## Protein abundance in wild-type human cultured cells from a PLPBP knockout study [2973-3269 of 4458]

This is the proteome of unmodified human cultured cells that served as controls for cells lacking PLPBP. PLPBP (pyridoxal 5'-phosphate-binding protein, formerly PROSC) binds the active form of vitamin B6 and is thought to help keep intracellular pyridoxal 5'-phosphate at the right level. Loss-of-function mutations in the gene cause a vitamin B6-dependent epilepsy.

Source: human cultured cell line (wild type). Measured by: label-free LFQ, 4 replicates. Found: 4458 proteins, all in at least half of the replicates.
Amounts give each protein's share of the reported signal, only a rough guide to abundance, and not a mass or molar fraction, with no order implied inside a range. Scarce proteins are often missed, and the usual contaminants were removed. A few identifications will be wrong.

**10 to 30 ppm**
gene_name	protein_id	description
AAAS	Q9NRG9	Aladin
AAMP	Q13685	Angio-associated migratory cell protein
ABCB10	Q9NRK6	ATP-binding cassette sub-family B member 10, mitochondrial
ABCC1	P33527	Multidrug resistance-associated protein 1
ACBD6	Q9BR61	Acyl-CoA-binding domain-containing protein 6
ACSF2	Q96CM8	Medium-chain acyl-CoA ligase ACSF2, mitochondrial
ADO	Q96SZ5	2-aminoethanethiol dioxygenase
AGTRAP	Q6RW13	Type-1 angiotensin II receptor-associated protein
AIDA	Q96BJ3	Axin interactor, dorsalization-associated protein
AKT1S1	Q96B36	Proline-rich AKT1 substrate 1
AKT3	Q9Y243	RAC-gamma serine/threonine-protein kinase
ANAPC1	Q9H1A4	Anaphase-promoting complex subunit 1
ANKHD1	Q8IWZ3	Ankyrin repeat and KH domain-containing protein 1
APLP2	Q06481	Amyloid beta precursor like protein 2
ARG2	P78540	Arginase-2, mitochondrial
ARID1A	O14497	AT-rich interactive domain-containing protein 1A
ARID3B	Q8IVW6	AT-rich interactive domain-containing protein 3B
ARIH2	O95376	E3 ubiquitin-protein ligase ARIH2
ARL6	Q9H0F7	ADP-ribosylation factor-like protein 6
ARL6IP4	Q66PJ3	ADP-ribosylation factor-like protein 6-interacting protein 4
ARMC8	Q8IUR7	Armadillo repeat-containing protein 8
ARPIN	Q7Z6K5	Arpin
ARRB2	P32121	Beta-arrestin-2
ASF1B	Q9NVP2	Histone chaperone ASF1B
ATG2B	Q96BY7	Autophagy-related protein 2 homolog B
ATPAF2	Q8N5M1	ATP synthase mitochondrial F1 complex assembly factor 2
B2M	P61769	Beta-2-microglobulin
B4DZH7	B4DZH7	cDNA FLJ56367
BABAM1	Q9NWV8	BRISC and BRCA1-A complex member 1
BCKDK	O14874	Branched-chain alpha-ketoacid dehydrogenase kinase
BET1	O15155	BET1 homolog
BLOC1S1	P78537	Biogenesis of lysosome-related organelles complex 1 subunit 1
BPNT2	Q9NX62	Golgi-resident adenosine 3',5'-bisphosphate 3'-phosphatase
BPTF	Q12830	Nucleosome-remodeling factor subunit BPTF
C11orf68	Q9H3H3	UPF0696 protein C11orf68
CALCOCO2	Q13137	Calcium-binding and coiled-coil domain-containing protein 2
CAMSAP3	Q9P1Y5	Calmodulin-regulated spectrin-associated protein 3
CAND2	O75155	Cullin-associated NEDD8-dissociated protein 2
CARS2	Q9HA77	Probable cysteine--tRNA ligase, mitochondrial
CASK	O14936	Peripheral plasma membrane protein CASK
CASP2	P42575	Caspase-2
CBR3	O75828	Carbonyl reductase [NADPH] 3
CCDC134	Q9H6E4	Coiled-coil domain-containing protein 134
CCNH	P51946	Cyclin-H
CDKN2AIP	Q9NXV6	CDKN2A-interacting protein
CEP55	Q53EZ4	Centrosomal protein of 55 kDa
CFAP36	Q96G28	Cilia- and flagella-associated protein 36
CHAC2	Q8WUX2	Glutathione-specific gamma-glutamylcyclotransferase 2
CHAF1B	Q13112	Chromatin assembly factor 1 subunit B
CHEK2	O96017	Serine/threonine-protein kinase Chk2
CHLSN	Q9BRJ6	Protein cholesin
CHMP4A	E9PQI5	Charged multivesicular body protein 4a
CHP1	Q99653	Calcineurin B homologous protein 1
CHUK	O15111	Inhibitor of nuclear factor kappa-B kinase subunit alpha
CIAO1	O76071	Probable cytosolic iron-sulfur protein assembly protein CIAO1
CNOT10	Q9H9A5	CCR4-NOT transcription complex subunit 10
COG1	Q8WTW3	Conserved oligomeric Golgi complex subunit 1
COG3	Q96JB2	Conserved oligomeric Golgi complex subunit 3
COMMD4	Q9H0A8	COMM domain-containing protein 4
COQ6	Q9Y2Z9	Ubiquinone biosynthesis monooxygenase COQ6, mitochondrial
CPT1A	P50416	Carnitine O-palmitoyltransferase 1, liver isoform
CRABP2	P29373	Cellular retinoic acid-binding protein 2
CSNK1D	P48730	Casein kinase I isoform delta
CSTF2T	Q9H0L4	Cleavage stimulation factor subunit 2 tau variant
CXADR	P78310	Coxsackievirus and adenovirus receptor
DCAF16	Q9NXF7	DDB1- and CUL4-associated factor 16
DENND10/DENND10P1	Q8TCE6	DENN domain-containing protein 10
DENND6A	Q8IWF6	Protein DENND6A
DIAPH2	O60879	Protein diaphanous homolog 2
DICER1	Q9UPY3	Endoribonuclease Dicer
DIDO1	Q9BTC0	Death-inducer obliterator 1
DNAJB6	O75190	DnaJ homolog subfamily B member 6
DNAJC21	Q5F1R6	DnaJ homolog subfamily C member 21
DSN1	Q9H410	Kinetochore-associated protein DSN1 homolog
ECE1	P42892	Endothelin-converting enzyme 1
ECSIT	Q9BQ95	Evolutionarily conserved signaling intermediate in Toll pathway, mitochondrial
EGLN1	Q9GZT9	Egl nine homolog 1
ELOA	Q14241	Elongin-A
ELOVL5	Q9NYP7	Very long chain fatty acid elongase 5
EMC10	Q5UCC4	ER membrane protein complex subunit 10
EMG1	Q92979	Ribosomal RNA small subunit methyltransferase NEP1
EP300	Q09472	Histone acetyltransferase p300
ERCC3	P19447	General transcription and DNA repair factor IIH helicase/translocase subunit XPB
ERGIC1	Q969X5	Endoplasmic reticulum-Golgi intermediate compartment protein 1
ERGIC3	Q9Y282	Endoplasmic reticulum-Golgi intermediate compartment protein 3
EXOC6	Q8TAG9	Exocyst complex component 6
EXOSC9	Q06265	Exosome complex component RRP45
F11R	Q9Y624	Junctional adhesion molecule A
FADS2	O95864	Acyl-CoA 6-desaturase
FAM107B	Q9H098	Protein FAM107B
FIBP	O43427	Acidic fibroblast growth factor intracellular-binding protein
FIP1L1	Q6UN15	Pre-mRNA 3'-end-processing factor FIP1
FKBP7	Q9Y680	Peptidyl-prolyl cis-trans isomerase FKBP7
FLAD1	Q8NFF5	FAD synthase
FRA10AC1	Q70Z53	Protein FRA10AC1
FUCA1	P04066	Tissue alpha-L-fucosidase
GALNT1	Q10472	Polypeptide N-acetylgalactosaminyltransferase 1
GCAT	O75600	2-amino-3-ketobutyrate coenzyme A ligase, mitochondrial
GLRX	P35754	Glutaredoxin-1
GLUL	P15104	Glutamine synthetase
GMPPA	Q96IJ6	Mannose-1-phosphate guanylyltransferase regulatory subunit alpha
GNL3L	Q9NVN8	Guanine nucleotide-binding protein-like 3-like protein
GOLGA5	Q8TBA6	Golgin subfamily A member 5
GOLT1B	Q9Y3E0	Vesicle transport protein GOT1B
GPATCH4	Q5T3I0	G patch domain-containing protein 4
GRK2/GRK3	P25098	Beta-adrenergic receptor kinase 1
GTF2E2	P29084	Transcription initiation factor IIE subunit beta
H0YC42	H0YC42	Tumor protein D52
H1-2	P16403	Histone H1.2
H2BC21/H2BC3/H2BC17/…	Q16778	Histone H2B type 2-E
HEATR5B	Q9P2D3	HEAT repeat-containing protein 5B
HERC4	Q5GLZ8	Probable E3 ubiquitin-protein ligase HERC4
HMMR	O75330	Hyaluronan mediated motility receptor
IFT74	Q96LB3	Intraflagellar transport protein 74 homolog
INTS13	Q9NVM9	Integrator complex subunit 13
ISCU	Q9H1K1	Iron-sulfur cluster assembly enzyme ISCU
ITCH	Q96J02	E3 ubiquitin-protein ligase Itchy homolog
ITGA6	P23229	Integrin alpha-6
KATNA1	O75449	Katanin p60 ATPase-containing subunit A1
KDM5C	P41229	Lysine-specific demethylase 5C
KIF5C	O60282	Kinesin heavy chain isoform 5C
KIFC1	Q9BW19	Kinesin-like protein KIFC1
KLC4	Q9NSK0	Kinesin light chain 4
KTI12	Q96EK9	Protein KTI12 homolog
LAMTOR2	Q9Y2Q5	Ragulator complex protein LAMTOR2
LAS1L	Q9Y4W2	Ribosomal biogenesis protein LAS1L
LCLAT1	Q6UWP7	Lysocardiolipin acyltransferase 1
LEMD2	Q8NC56	LEM domain-containing protein 2
LRRFIP2	Q9Y608	Leucine-rich repeat flightless-interacting protein 2
LRWD1	Q9UFC0	Leucine-rich repeat and WD repeat-containing protein 1
LSG1	Q9H089	Large subunit GTPase 1 homolog
LSM6	P62312	U6 snRNA-associated Sm-like protein LSm6
MAP3K7	O43318	Mitogen-activated protein kinase kinase kinase 7
MARCHF5	Q9NX47	E3 ubiquitin-protein ligase MARCHF5
MED18	Q9BUE0	Mediator of RNA polymerase II transcription subunit 18
MED29	Q9NX70	Mediator of RNA polymerase II transcription subunit 29
METTL13	Q8N6R0	eEF1A lysine and N-terminal methyltransferase
MGST2	Q99735	Microsomal glutathione S-transferase 2
MIA2	Q96PC5	Melanoma inhibitory activity protein 2
MICOS10	Q5TGZ0	MICOS complex subunit MIC10
MINDY3	Q9H8M7	Ubiquitin carboxyl-terminal hydrolase MINDY-3
MOCS2	O96007	Molybdopterin synthase catalytic subunit
MOSPD2	Q8NHP6	Motile sperm domain-containing protein 2
MPDU1	J3QS48	Mannose-P-dolichol utilization defect 1 protein
MPG	P29372	DNA-3-methyladenine glycosylase
MRPL18	Q9H0U6	Large ribosomal subunit protein uL18m
MRPL33	O75394	Large ribosomal subunit protein bL33m
MRPL35	Q9NZE8	Large ribosomal subunit protein bL35m
MRPL51	Q4U2R6	Large ribosomal subunit protein mL51
MRPL57	Q9BQC6	Large ribosomal subunit protein mL63
MRPS18A	Q9NVS2	Large ribosomal subunit protein mL66
MRPS21	P82921	Small ribosomal subunit protein bS21m
MSH3	P20585	DNA mismatch repair protein Msh3
MTFP1	Q9UDX5	Mitochondrial fission process protein 1
MTIF2	P46199	Translation initiation factor IF-2, mitochondrial
MTPAP	Q9NVV4	Poly(A) RNA polymerase, mitochondrial
MYCBP2	O75592	E3 ubiquitin-protein ligase MYCBP2
MYO9B	Q13459	Unconventional myosin-IXb
NAA20	P61599	N-alpha-acetyltransferase 20
ND5	D7P639	NADH-ubiquinone oxidoreductase chain 5
NDUFAF1	Q9Y375	Complex I intermediate-associated protein 30, mitochondrial
NDUFAF7	Q7L592	Protein arginine methyltransferase NDUFAF7, mitochondrial
NDUFB11	Q9NX14	NADH dehydrogenase [ubiquinone] 1 beta subcomplex subunit 11, mitochondrial
NDUFS6	O75380	NADH dehydrogenase [ubiquinone] iron-sulfur protein 6, mitochondrial
NECAP2	Q9NVZ3	Adaptin ear-binding coat-associated protein 2
NEK7	Q8TDX7	Serine/threonine-protein kinase Nek7
NFATC2IP	Q8NCF5	NFATC2-interacting protein
NISCH	Q9Y2I1	Nischarin
NME4	O00746	Nucleoside diphosphate kinase, mitochondrial
NOP10	Q9NPE3	H/ACA ribonucleoprotein complex subunit 3
NR2F2	P24468	COUP transcription factor 2
NUF2	Q9BZD4	Kinetochore protein Nuf2
NUP160	Q12769	Nuclear pore complex protein Nup160
OTUD5	Q96G74	OTU domain-containing protein 5
OTUD7B	Q6GQQ9	OTU domain-containing protein 7B
PARN	O95453	Poly(A)-specific ribonuclease PARN
PATL1	Q86TB9	Protein PAT1 homolog 1
PAXBP1	Q9Y5B6	PAX3- and PAX7-binding protein 1
PCYT1A	P49585	Choline-phosphate cytidylyltransferase A
PDCD2	Q16342	Programmed cell death protein 2
PDCL	Q13371	Phosducin-like protein
PDLIM3	Q53GG5	PDZ and LIM domain protein 3
PDXP	Q96GD0	Chronophin
PEX3	P56589	Peroxisomal biogenesis factor 3
PHACTR4	Q8IZ21	Phosphatase and actin regulator 4
PI4KB	Q9UBF8	Phosphatidylinositol 4-kinase beta
PIP4K2A	P48426	Phosphatidylinositol 5-phosphate 4-kinase type-2 alpha
PLA2G4A	P47712	Cytosolic phospholipase A2
POLE4	Q9NR33	DNA polymerase epsilon subunit 4
POMK	Q9H5K3	Protein O-mannose kinase
POP1	Q99575	Ribonucleases P/MRP protein subunit POP1
PPP1R10	Q96QC0	Serine/threonine-protein phosphatase 1 regulatory subunit 10
PPP1R11	O60927	E3 ubiquitin-protein ligase PPP1R11
PRKCD	Q05655	Protein kinase C delta type
PRORP	O15091	Mitochondrial ribonuclease P catalytic subunit
PRUNE1	Q86TP1	Exopolyphosphatase PRUNE1
PTK2	Q05397	Focal adhesion kinase 1
QTRT2	Q9H974	Queuine tRNA-ribosyltransferase accessory subunit 2
RAB35	Q15286	Ras-related protein Rab-35
RAD54L2	Q9Y4B4	Helicase ARIP4
RADX	Q6NSI4	RPA-related protein RADX
RAF1	P04049	RAF proto-oncogene serine/threonine-protein kinase
RALGAPB	Q86X10	Ral GTPase-activating protein subunit beta
RB1CC1	Q8TDY2	RB1-inducible coiled-coil protein 1
RBBP5	Q15291	Retinoblastoma-binding protein 5
RBM42	Q9BTD8	RNA-binding protein 42
RBP1	P09455	Retinol-binding protein 1
RFC1	P35251	Replication factor C subunit 1
RHOT1	Q8IXI2	Mitochondrial Rho GTPase 1
RHOT2	Q8IXI1	Mitochondrial Rho GTPase 2
RINT1	Q6NUQ1	RAD50-interacting protein 1
RIOK2	Q9BVS4	Serine/threonine-protein kinase RIO2
RNASEH2C	Q8TDP1	Ribonuclease H2 subunit C
RNF213	Q63HN8	E3 ubiquitin-protein ligase RNF213
RNGTT	O60942	mRNA-capping enzyme
RPP40	O75818	Ribonuclease P protein subunit p40
RPRD2	Q5VT52	Regulation of nuclear pre-mRNA domain-containing protein 2
RPS6KB1	P23443	Ribosomal protein S6 kinase beta-1
RSRC2	Q7L4I2	Arginine/serine-rich coiled-coil protein 2
RTF2	Q9BY42	Replication termination factor 2
RTN1	Q16799	Reticulon-1
SAP30BP	Q9UHR5	SAP30-binding protein
SBNO1	A3KN83	Protein strawberry notch homolog 1
SCAF4	O95104	SR-related and CTD-associated factor 4
SEC24D	O94855	Protein transport protein Sec24D
SERPINB1	P30740	Leukocyte elastase inhibitor
SESN2	P58004	Sestrin-2
SIRT1	Q96EB6	NAD-dependent protein deacetylase sirtuin-1
SIRT2	Q8IXJ6	NAD-dependent protein deacetylase sirtuin-2
SIRT5	Q9NXA8	NAD-dependent protein deacylase sirtuin-5, mitochondrial
SLAIN1	Q8ND83	SLAIN motif-containing protein 1
SLC30A1	Q9Y6M5	Proton-coupled zinc antiporter SLC30A1
SLC38A2	Q96QD8	Sodium-coupled neutral amino acid symporter 2
SLC7A5	Q01650	Large neutral amino acids transporter small subunit 1
SMAD4	Q13485	Mothers against decapentaplegic homolog 4
SMARCD2	Q92925	SWI/SNF-related matrix-associated actin-dependent regulator of chromatin subfamily D member 2
SMG8	Q8ND04	Nonsense-mediated mRNA decay factor SMG8
SMG9	Q9H0W8	Nonsense-mediated mRNA decay factor SMG9
SNAP47	Q5SQN1	Synaptosomal-associated protein 47
SNRNP27	Q8WVK2	U4/U6.U5 small nuclear ribonucleoprotein 27 kDa protein
SPAG7	O75391	Sperm-associated antigen 7
SPAST	Q9UBP0	Spastin
STRIP1	Q5VSL9	Striatin-interacting protein 1
TAF10	Q12962	Transcription initiation factor TFIID subunit 10
TBC1D23	Q9NUY8	TBC1 domain family member 23
TBL1X/TBL1Y	O60907	F-box-like/WD repeat-containing protein TBL1X
TCEAL4/TCEAL2	Q96EI5	Transcription elongation factor A protein-like 4
TIMM17B	O60830	Mitochondrial import inner membrane translocase subunit Tim17-B
TLE4	Q04727	Transducin-like enhancer protein 4
TLK2	Q86UE8	Serine/threonine-protein kinase tousled-like 2
TMCO1	Q9UM00	Calcium load-activated calcium channel
TMEM11	P17152	Transmembrane protein 11, mitochondrial
TMEM30A	Q9NV96	Cell cycle control protein 50A
TMEM9	Q9P0T7	Proton-transporting V-type ATPase complex assembly regulator TMEM9
TMX4	Q9H1E5	Thioredoxin-related transmembrane protein 4
TNKS1BP1	Q9C0C2	182 kDa tankyrase-1-binding protein
TOM1L1	O75674	TOM1-like protein 1
TOR1B	O14657	Torsin-1B
TRA2A	Q13595	Transformer-2 protein homolog alpha
TRABD	Q9H4I3	TraB domain-containing protein
TRAPPC11	Q7Z392	Trafficking protein particle complex subunit 11
TRAPPC5	Q8IUR0	Trafficking protein particle complex subunit 5
TRAPPC8	Q9Y2L5	Trafficking protein particle complex subunit 8
TRIM65	Q6PJ69	E3 ubiquitin-protein ligase TRIM65
TRIP10	Q15642	Cdc42-interacting protein 4
TRIP11	Q15643	Thyroid receptor-interacting protein 11
TSEN34	Q9BSV6	tRNA-splicing endonuclease subunit Sen34
TSG101	Q99816	Tumor susceptibility gene 101 protein
TTC33	Q6PID6	Tetratricopeptide repeat protein 33
TTI1	O43156	TELO2-interacting protein 1 homolog
TUBGCP3	Q96CW5	Gamma-tubulin complex component 3
UBAC1	Q9BSL1	Ubiquitin-associated domain-containing protein 1
UBE2G1	P62253	Ubiquitin-conjugating enzyme E2 G1
UBE2G2	P60604	Ubiquitin-conjugating enzyme E2 G2
VPS11	Q9H270	Vacuolar protein sorting-associated protein 11 homolog
VPS39	Q96JC1	Vam6/Vps39-like protein
VWA8	A3KMH1	von Willebrand factor A domain-containing protein 8
WAC	Q9BTA9	WW domain-containing adapter protein with coiled-coil
WARS2	Q9UGM6	Tryptophan--tRNA ligase, mitochondrial
WASH3P/WASH2P	C4AMC7	Putative WAS protein family homolog 3
WDR4	P57081	tRNA (guanine-N(7)-)-methyltransferase non-catalytic subunit WDR4
WDR41	Q9HAD4	WD repeat-containing protein 41
WDR45B	Q5MNZ6	WD repeat domain phosphoinositide-interacting protein 3
WDR73	Q6P4I2	Integrator complex assembly factor WDR73
WDR75	Q8IWA0	WD repeat-containing protein 75
WIPI2	Q9Y4P8	WD repeat domain phosphoinositide-interacting protein 2
XPA	P23025	DNA repair protein complementing XP-A cells
XPO6	Q96QU8	Exportin-6
YIPF6	Q96EC8	Protein YIPF6
YLPM1	P49750	YLP motif-containing protein 1
YOD1	Q5VVQ6	Ubiquitin thioesterase OTU1
ZNF24	P17028	Zinc finger protein 24
ZNF281	Q9Y2X9	Zinc finger protein 281
ZNF318	Q5VUA4	Zinc finger protein 318
ZNG1B	Q8IUF1	Zinc-regulated GTPase metalloprotein activator 1B
ZWILCH	Q9H900	Protein zwilch homolog
ZWINT	O95229	Outer kinetochore KNL1 complex subunit ZWINT